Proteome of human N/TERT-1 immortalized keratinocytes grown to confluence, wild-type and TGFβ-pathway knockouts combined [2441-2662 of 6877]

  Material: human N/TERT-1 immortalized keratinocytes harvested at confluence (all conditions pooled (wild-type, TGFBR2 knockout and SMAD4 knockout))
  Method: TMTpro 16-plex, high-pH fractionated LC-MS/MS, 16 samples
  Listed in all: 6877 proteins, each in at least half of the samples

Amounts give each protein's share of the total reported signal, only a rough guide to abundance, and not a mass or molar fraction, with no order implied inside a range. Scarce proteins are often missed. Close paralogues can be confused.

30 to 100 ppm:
Symbol,Accession,Description
ABHD12,Q8N2K0,Lysophosphatidylserine lipase ABHD12
ACAD11,Q709F0,Acyl-CoA dehydrogenase family member 11
ACADS,P16219,"Short-chain specific acyl-CoA dehydrogenase, mitochondrial"
ACAT2,Q9BWD1,"Acetyl-CoA acetyltransferase, cytosolic"
ACSL1,P33121,Long-chain-fatty-acid--CoA ligase 1
ACTR1A,P61163,Alpha-centractin
ADD1,P35611,Alpha-adducin
AFF4,Q9UHB7,AF4/FMR2 family member 4
AGPAT5,Q9NUQ2,1-acyl-sn-glycerol-3-phosphate acyltransferase epsilon
AIMP2,Q13155,Aminoacyl tRNA synthase complex-interacting multifunctional protein 2
AKR7A2,O43488,Aflatoxin B1 aldehyde reductase member 2
ALG8,Q9BVK2,"Dolichyl pyrophosphate Glc1Man9GlcNAc2 alpha-1,3-glucosyltransferase"
AMFR,Q9UKV5,E3 ubiquitin-protein ligase AMFR
AP3B1,O00203,AP-3 complex subunit beta-1
ARSA,P15289,Arylsulfatase A
ASCC2,Q9H1I8,Activating signal cointegrator 1 complex subunit 2
ATF7IP,Q6VMQ6,Activating transcription factor 7-interacting protein 1
ATP6V1D,Q9Y5K8,V-type proton ATPase subunit D
B3GAT3,O94766,Galactosylgalactosylxylosylprotein 3-beta-glucuronosyltransferase 3
B3GLCT,Q6Y288,"Beta-1,3-glucosyltransferase"
BAK1,Q16611,Bcl-2 homologous antagonist/killer
BANF1,O75531,Barrier-to-autointegration factor
BOLA3,Q53S33,BolA-like protein 3
BRD2,P25440,Bromodomain-containing protein 2
BST2,Q10589,Bone marrow stromal antigen 2
CAPG,P40121,Macrophage-capping protein
CCNT1,O60563,Cyclin-T1
CDIPT,O14735,CDP-diacylglycerol--inositol 3-phosphatidyltransferase
CDK13,Q14004,Cyclin-dependent kinase 13
CDK5RAP1,Q96SZ6,Mitochondrial tRNA methylthiotransferase CDK5RAP1
CDKAL1,Q5VV42,Threonylcarbamoyladenosine tRNA methylthiotransferase
CDS1,Q92903,Phosphatidate cytidylyltransferase 1
CEPT1,Q9Y6K0,Choline/ethanolaminephosphotransferase 1
CERS3,Q8IU89,Ceramide synthase 3
CHAF1A,Q13111,Chromatin assembly factor 1 subunit A
CIRBP,Q14011,Cold-inducible RNA-binding protein
CLIC4,Q9Y696,Chloride intracellular channel protein 4
CLN5,O75503,Bis(monoacylglycero)phosphate synthase CLN5
CLUH,O75153,Clustered mitochondria protein homolog
CNBP,P62633,CCHC-type zinc finger nucleic acid binding protein
CNN2,Q99439,Calponin-2
COPE,O14579,Coatomer subunit epsilon
CREB1,P16220,Cyclic AMP-responsive element-binding protein 1
CSNK1G1,Q9HCP0,Casein kinase I isoform gamma-1
CSNK2B,P67870,Casein kinase II subunit beta
CUL4A,Q13619,Cullin-4A
CYP4F11,Q9HBI6,Cytochrome P450 4F11
DAAM1,Q9Y4D1,Disheveled-associated activator of morphogenesis 1
DDX28,Q9NUL7,Probable ATP-dependent RNA helicase DDX28
DHX38,Q92620,Pre-mRNA-splicing factor ATP-dependent RNA helicase PRP16
DSE,Q9UL01,Dermatan-sulfate epimerase
EIF3K,Q9UBQ5,Eukaryotic translation initiation factor 3 subunit K
EIF6,P56537,Eukaryotic translation initiation factor 6
ELAC2,Q9BQ52,Zinc phosphodiesterase ELAC protein 2
ERAL1,O75616,"GTPase Era, mitochondrial"
ERC1,Q8IUD2,ELKS/Rab6-interacting/CAST family member 1
EXOC1,Q9NV70,Exocyst complex component 1
EXOSC3,Q9NQT5,Exosome complex component RRP40
FAM210A,Q96ND0,Protein FAM210A
FAM91A1,Q658Y4,Protein FAM91A1
FKBP4,Q02790,Peptidyl-prolyl cis-trans isomerase FKBP4
FMR1,Q06787,Fragile X messenger ribonucleoprotein 1
FOSL2,P15408,Fos-related antigen 2
FOXK1,P85037,Forkhead box protein K1
FRMD8,Q9BZ67,FERM domain-containing protein 8
GALNS,P34059,N-acetylgalactosamine-6-sulfatase
GEMIN4,P57678,Gem-associated protein 4
GLE1,Q53GS7,mRNA export factor GLE1
GNB4,Q9HAV0,Guanine nucleotide-binding protein subunit beta-4
GPATCH4,Q5T3I0,G patch domain-containing protein 4
GPT2,Q8TD30,Alanine aminotransferase 2
GRB2,P62993,Growth factor receptor-bound protein 2
GTF2H4,Q92759,General transcription factor IIH subunit 4
GUK1,Q16774,Guanylate kinase
GUSB,P08236,Beta-glucuronidase
H6PD,O95479,GDH/6PGL endoplasmic bifunctional protein
HAX1,O00165,HCLS1-associated protein X-1
HK2,P52789,Hexokinase-2
HMG20A,Q9NP66,High mobility group protein 20A
HOMER3,Q9NSC5,Homer protein homolog 3
HS2ST1,Q7LGA3,Heparan sulfate 2-O-sulfotransferase 1
HSDL1,Q3SXM5,Inactive hydroxysteroid dehydrogenase-like protein 1
IFIT1,P09914,Antiviral innate immune response effector IFIT1
INTS10,Q9NVR2,Integrator complex subunit 10
ITM2B,Q9Y287,Integral membrane protein 2B
JAK1,P23458,Tyrosine-protein kinase JAK1
KDELR1,P24390,ER lumen protein-retaining receptor 1
KDM2A,Q9Y2K7,Lysine-specific demethylase 2A
KIF23,Q02241,Kinesin-like protein KIF23
KNOP1,Q1ED39,Lysine-rich nucleolar protein 1
KPNA1,P52294,Importin subunit alpha-5
LGALS8,O00214,Galectin-8
LONP2,Q86WA8,"Lon protease homolog 2, peroxisomal"
LPCAT4,Q643R3,Lysophospholipid acyltransferase LPCAT4
LPGAT1,Q92604,Acyl-CoA:lysophosphatidylglycerol acyltransferase 1
LRRFIP1,Q32MZ4,Leucine-rich repeat flightless-interacting protein 1
LSM6,P62312,U6 snRNA-associated Sm-like protein LSm6
LZTS2,Q9BRK4,Leucine zipper putative tumor suppressor 2
MARS2,Q96GW9,"Methionine--tRNA ligase, mitochondrial"
MARVELD2,Q8N4S9,MARVEL domain-containing protein 2
MAX,P61244,Protein max
MCAT,Q8IVS2,"Malonyl-CoA-acyl carrier protein transacylase, mitochondrial"
MECP2,P51608,Methyl-CpG-binding protein 2
MED16,Q9Y2X0,Mediator of RNA polymerase II transcription subunit 16
MFF,Q9GZY8,Mitochondrial fission factor
MICU2,Q8IYU8,"Calcium uptake protein 2, mitochondrial"
MLYCD,O95822,"Malonyl-CoA decarboxylase, mitochondrial"
MPC2,O95563,Mitochondrial pyruvate carrier 2
MRPL14,Q6P1L8,Large ribosomal subunit protein uL14m
MRPL50,Q8N5N7,Large ribosomal subunit protein mL50
MRPS18B,Q9Y676,Small ribosomal subunit protein mS40
MTX3,Q5HYI7,Metaxin-3
MYORG,Q6NSJ0,Myogenesis-regulating glycosidase
NARS2,Q96I59,Asparaginyl-tRNA synthetase
NAXE,Q8NCW5,NAD(P)H-hydrate epimerase
NCOR1,O75376,Nuclear receptor corepressor 1
NDC1,Q9BTX1,Nucleoporin NDC1
NDUFB6,O95139,NADH dehydrogenase [ubiquinone] 1 beta subcomplex subunit 6
NF1,P21359,Neurofibromin
NGDN,Q8NEJ9,Neuroguidin
NIT2,Q9NQR4,Omega-amidase NIT2
NLRX1,Q86UT6,NLR family member X1
NME3,Q13232,Nucleoside diphosphate kinase 3
NOP53,Q9NZM5,Ribosome biogenesis protein NOP53
NUDC,Q9Y266,Nuclear migration protein nudC
NUFIP2,Q7Z417,FMR1-interacting protein NUFIP2
OLA1,Q9NTK5,Obg-like ATPase 1
PAICS,P22234,Bifunctional phosphoribosylaminoimidazole carboxylase/phosphoribosylaminoimidazole succinocarboxamide synthetase
PAXBP1,Q9Y5B6,PAX3- and PAX7-binding protein 1
PCSK9,Q8NBP7,Proprotein convertase subtilisin/kexin type 9
PDZD8,Q8NEN9,PDZ domain-containing protein 8
PGM1,P36871,Phosphoglucomutase-1
PGM2,Q96G03,Phosphopentomutase
PHF2,O75151,Lysine-specific demethylase PHF2
PHGDH,O43175,D-3-phosphoglycerate dehydrogenase
PIEZO1,Q92508,Piezo-type mechanosensitive ion channel component 1
PIP4K2C,Q8TBX8,Phosphatidylinositol 5-phosphate 4-kinase type-2 gamma
POLG,P54098,DNA polymerase subunit gamma-1
POLR1F,Q3B726,DNA-directed RNA polymerase I subunit RPA43
POLR1G,O15446,DNA-directed RNA polymerase I subunit RPA34
POLR2H,P52434,"DNA-directed RNA polymerases I, II, and III subunit RPABC3"
POLR3A,O14802,DNA-directed RNA polymerase III subunit RPC1
POLRMT,O00411,"DNA-directed RNA polymerase, mitochondrial"
POM121C,A8CG34,Nuclear envelope pore membrane protein POM 121C
PPIG,Q13427,Peptidyl-prolyl cis-trans isomerase G
PPOX,P50336,Protoporphyrinogen oxidase
PRAF2,O60831,PRA1 family protein 2
PSMB6,P28072,Proteasome subunit beta type-6
PTDSS1,P48651,Phosphatidylserine synthase 1
PTGR3,Q8N4Q0,Prostaglandin reductase 3
QRSL1,Q9H0R6,"Glutamyl-tRNA(Gln) amidotransferase subunit A, mitochondrial"
RAB43,Q86YS6,Ras-related protein Rab-43
RAC2,P15153,Ras-related C3 botulinum toxin substrate 2
RACGAP1,Q9H0H5,Rac GTPase-activating protein 1
RAP1A,P62834,Ras-related protein Rap-1A
RBM5,P52756,RNA-binding protein 5
RCC1L,Q96I51,RCC1-like G exchanging factor-like protein
RDH13,Q8NBN7,Retinol dehydrogenase 13
RFC5,P40937,Replication factor C subunit 5
RHOT1,Q8IXI2,Mitochondrial Rho GTPase 1
RIDA,P52758,2-iminobutanoate/2-iminopropanoate deaminase
RPL37,P61927,Large ribosomal subunit protein eL37
RPL38,P63173,Large ribosomal subunit protein eL38
RPP30,P78346,Ribonuclease P protein subunit p30
RPRD2,Q5VT52,Regulation of nuclear pre-mRNA domain-containing protein 2
S100A7,P31151,Protein S100-A7
SARS1,P49591,"Serine--tRNA ligase, cytoplasmic"
SBSN,Q6UWP8,Suprabasin
SCAF4,O95104,SR-related and CTD-associated factor 4
SCAMP2,O15127,Secretory carrier-associated membrane protein 2
SENP3,Q9H4L4,Sentrin-specific protease 3
SERPINB1,P30740,Leukocyte elastase inhibitor
SKIC8,Q9GZS3,Superkiller complex protein 8
SLC25A17,O43808,Peroxisomal membrane protein PMP34
SLC30A7,Q8NEW0,Zinc transporter 7
SLC39A10,Q9ULF5,Zinc transporter ZIP10
SLC39A14,Q15043,Metal cation symporter ZIP14
SMNDC1,O75940,Survival of motor neuron-related-splicing factor 30
SNX4,O95219,Sorting nexin-4
SPOUT1,Q5T280,28S rRNA (uridine-N(3))-methyltransferase
SRCAP,Q6ZRS2,Helicase SRCAP
SRFBP1,Q8NEF9,Serum response factor-binding protein 1
SRPK1,Q96SB4,SRSF protein kinase 1
STING1,Q86WV6,Stimulator of interferon genes protein
SUMO3,P55854,Small ubiquitin-related modifier 3
SYNJ2BP,P57105,Synaptojanin-2-binding protein
TANC1,Q9C0D5,Protein TANC1
TARS1,P26639,"Threonine--tRNA ligase 1, cytoplasmic"
TEAD1,P28347,Transcriptional enhancer factor TEF-1
TENM3,Q9P273,Teneurin-3
TES,Q9UGI8,Testin
TFB2M,Q9H5Q4,"Dimethyladenosine transferase 2, mitochondrial"
THOC6,Q86W42,THO complex subunit 6
TIMM8A,O60220,Mitochondrial import inner membrane translocase subunit Tim8 A
TIMM8B,Q9Y5J9,Mitochondrial import inner membrane translocase subunit Tim8 B
TMEM192,Q8IY95,Transmembrane protein 192
TMEM209,Q96SK2,Transmembrane protein 209
TMEM30A,Q9NV96,Cell cycle control protein 50A
TRAM1,Q15629,Translocating chain-associated membrane protein 1
TRIM4,Q9C037,E3 ubiquitin-protein ligase TRIM4
TRMT61B,Q9BVS5,"tRNA (adenine(58)-N(1))-methyltransferase, mitochondrial"
TSPAN14,Q8NG11,Tetraspanin-14
TSR1,Q2NL82,Pre-rRNA-processing protein TSR1 homolog
TTC1,Q99614,Tetratricopeptide repeat protein 1
TXLNA,P40222,Alpha-taxilin
UBAP2L,Q14157,Ubiquitin-associated protein 2-like
UFSP2,Q9NUQ7,Ufm1-specific protease 2
UGGT2,Q9NYU1,UDP-glucose:glycoprotein glucosyltransferase 2
UGP2,Q16851,UTP--glucose-1-phosphate uridylyltransferase
UTP25,Q68CQ4,U3 small nucleolar RNA-associated protein 25 homolog
VPS18,Q9P253,Vacuolar protein sorting-associated protein 18 homolog
VPS26A,O75436,Vacuolar protein sorting-associated protein 26A
VRK1,Q99986,Serine/threonine-protein kinase VRK1
VTI1B,Q9UEU0,Vesicle transport through interaction with t-SNAREs homolog 1B
WASF2,Q9Y6W5,Actin-binding protein WASF2
WDR26,Q9H7D7,WD repeat-containing protein 26
XPO4,Q9C0E2,Exportin-4
YIPF5,Q969M3,Protein YIPF5
YTHDF1,Q9BYJ9,YTH domain-containing family protein 1
ZC3H15,Q8WU90,Zinc finger CCCH domain-containing protein 15
ZDHHC5,Q9C0B5,Palmitoyltransferase ZDHHC5
ZNF318,Q5VUA4,Zinc finger protein 318